**WDR48, WD repeat-containing protein 48, Macaca fascicularis**

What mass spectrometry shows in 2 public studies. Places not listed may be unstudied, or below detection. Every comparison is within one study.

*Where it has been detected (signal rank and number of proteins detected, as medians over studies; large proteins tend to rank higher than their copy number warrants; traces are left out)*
* cerebral cortex [rank 1500 of 5300 (1 study)]
* spinal cord [rank 2000 of 5200 (1 study)]

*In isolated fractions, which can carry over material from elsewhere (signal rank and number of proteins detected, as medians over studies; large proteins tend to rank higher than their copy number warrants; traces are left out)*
* cerebral cortex, synaptosomes [rank 2100 of 7900 (1 study)]